Title: nkat-3 (Nematode Kynurenine AminoTransferase), Caenorhabditis elegans [Q5FC69]

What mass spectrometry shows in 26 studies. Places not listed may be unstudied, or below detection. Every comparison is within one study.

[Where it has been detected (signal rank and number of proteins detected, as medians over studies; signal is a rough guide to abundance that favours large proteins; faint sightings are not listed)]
• whole animal [no. 910 of 4300 (5 studies, 350 to 1300)]
• young adult [no. 1100 of 5200 (2 studies, 840 to 1300)]
• larva [no. 880 of 3300 (1 study)]
• dauer larva [no. 1000 of 3100 (1 study)]
• whole body [no. 1300 of 4900 (6 studies, 600 to 1800)]
• intestine [no. 980 of 2100 (1 study)]
• whole organism [no. 1400 of 4100 (6 studies, 880 to 1800)]
• L4 larva [no. 920 of 1700 (1 study)]
• embryo [no. 1200 of 1900 (1 study)]
• adult worm [no. 1400 of 2100 (1 study)]

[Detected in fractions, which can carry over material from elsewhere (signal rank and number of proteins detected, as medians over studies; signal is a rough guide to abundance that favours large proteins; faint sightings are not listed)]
• whole-animal lysate, insoluble fraction [no. 720 of 2700 (1 study)]
• whole animal, insoluble fraction [no. 1000 of 3900 (1 study)]

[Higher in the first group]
• mobility class C vs mobility class B, in single whole aged Caenorhabditis elegans worms: 1.7-fold (n=10)
• daf-2(e1370) vs wild type, both at day 15 of adulthood, in whole adult C. elegans worms: 1.7-fold (n=4)

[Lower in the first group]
• adult day 10 vs adult day 5, in single whole adult Caenorhabditis elegans worms: 1.6-fold (n=10)
• day 6 vs day 0, wild type, in insoluble protein aggregates from Caenorhabditis elegans: 1.8-fold (n=3)
• day 15 vs day 1 of adulthood, wild type, in whole adult C. elegans worms: 1.6-fold (n=4)

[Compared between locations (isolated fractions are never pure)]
• gonad vs intestine, single-worm tissue, in Caenorhabditis elegans: 11-fold lower (n=6)
• gonad vs intestine, tissue pooled from five worms, in Caenorhabditis elegans: 8.6-fold lower (n=4)
• gonad vs intestine, in Caenorhabditis elegans: 6.1-fold lower (n=3)